## Glutathione hydrolase 1 (GGT1) in Arabidopsis thaliana

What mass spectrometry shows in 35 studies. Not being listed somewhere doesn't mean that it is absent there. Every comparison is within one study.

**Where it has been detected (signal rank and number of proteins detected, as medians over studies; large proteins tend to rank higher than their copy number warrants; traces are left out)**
leaf trichomes: #290 of 940 (1 study)
whole plant: #990 of 4600 (3 studies, 930 to 1600)
leaf epidermis: #900 of 3700 (1 study)
leaf epidermis (Arabidopsis thaliana with Fusarium graminearum): #1300 of 3600 (1 study)
shoot: #1900 of 6000 (3 studies, 1600 to 2200)
leaf: #1500 of 3100 (6 studies, 120 to 2000)
rosette: #2100 of 3800 (3 studies, 960 to 2700)
seedling: #2600 of 5400 (5 studies, 1800 to 2900)
root: #3000 of 6600 (5 studies, 1900 to 5100)
seed: #3800 of 7800 (1 study)

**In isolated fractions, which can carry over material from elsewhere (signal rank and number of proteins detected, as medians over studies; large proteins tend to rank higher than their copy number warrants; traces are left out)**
leaf apoplast, apoplastic fluid: #100 of 1400 (2 studies, 43 to 170)
leaf, cell wall: #140 of 2300 (1 study)
rosette, apoplast: #91 of 820 (1 study)
leaf apoplast, apoplastic fluid (Arabidopsis thaliana with Albugo candida): #200 of 2000 (1 study)
leaf nuclei, nuclear extract: #240 of 1600 (1 study)
leaf apoplast, apoplastic fluid (Arabidopsis thaliana with Albugo laibachii): #280 of 2000 (1 study)

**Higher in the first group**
leaves of 28-day-old Arabidopsis thaliana plants | pNHP1 line vs wild type | 1.9x (n=3)
leaves of 28-day-old Arabidopsis thaliana plants | pNHP2 line vs wild type | 2.3x (n=3)
whole seedlings of Arabidopsis thaliana Col-0 grown 3 days in the dark | 96 h white light vs 0 h (etiolated) | 2.1x (n=3)

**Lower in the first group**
apoplastic cell wall-associated proteins extracted with CaCl2 from rosettes of Arabidopsis thaliana accession Col-0 | cold acclimation vs non-acclimated | 1.7x (n=4)
Arabidopsis thaliana plants | nitrogen starvation vs control with nitrogen, in atg5 knockout | quantified only in atg5 control (n=4)
Arabidopsis thaliana plants | nitrogen starvation vs control with nitrogen, in atg7 knockout | quantified only in atg7 control (n=4)

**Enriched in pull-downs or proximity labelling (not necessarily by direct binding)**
AtGRP7 RNA-bait pull-downs from nuclear protein extract of Arabidopsis thaliana seedlings vs empty-bead pull-downs from nuclear protein extract of Arabidopsis thaliana seedlings | AtGRP7 RNA bait pull-down vs empty beads | 2x (n=4)
streptavidin bead pull-downs of nucleoplasmic extracts from aerial parts of 14-day-old Arabidopsis thaliana Col-0 plants | pri-miR159a stem-loop RNA pull-down vs empty beads | 2.4x (n=4)

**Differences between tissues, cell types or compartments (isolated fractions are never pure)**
Arabidopsis thaliana | purified trichomes vs trichome-depleted leaf | 2.5x higher (n=4)